## Arginine-binding extracellular protein ArtP (artP), Bacillus subtilis

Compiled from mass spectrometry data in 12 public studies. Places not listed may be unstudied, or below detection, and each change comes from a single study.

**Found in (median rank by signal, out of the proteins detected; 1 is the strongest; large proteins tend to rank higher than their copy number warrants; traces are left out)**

  pellicle biofilm — no. 150 of 2500 (1 study)
  cultured cells — no. 310 of 1700 (7 studies, 140 to 1100)
  spores — no. 310 of 1500 (2 studies, 240 to 370)
  spores and germinating cells — no. 300 of 1500 (1 study)

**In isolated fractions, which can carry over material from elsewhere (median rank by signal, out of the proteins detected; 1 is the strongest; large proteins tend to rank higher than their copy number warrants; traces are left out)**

  cultured cells, cytosol — no. 120 of 1100 (1 study)

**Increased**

  Bacillus subtilis 168 cells grown in LB | transition phase vs late exponential phase, wild type | 2.3-fold (n=4)
  Bacillus subtilis 168 cells grown in LB | ymcA deletion vs wild type, late exponential phase | 1.5-fold (n=4)

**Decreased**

  Bacillus subtilis cultures grown in LB medium at 37 °C | 30 min at 54 °C vs before heat shock, wild type | 2.2-fold (n=3)
  Bacillus subtilis cultures grown in LB medium at 37 °C | 60 min at 54 °C vs before heat shock, wild type | 3.7-fold (n=3)
  Bacillus subtilis cultures grown in LB medium at 37 °C | 30 min at 54 °C vs before heat shock, ymcA deletion | 2-fold (n=3)
  Bacillus subtilis cultures grown in LB medium at 37 °C | 60 min at 54 °C vs before heat shock, ymcA deletion | 2.6-fold (n=3)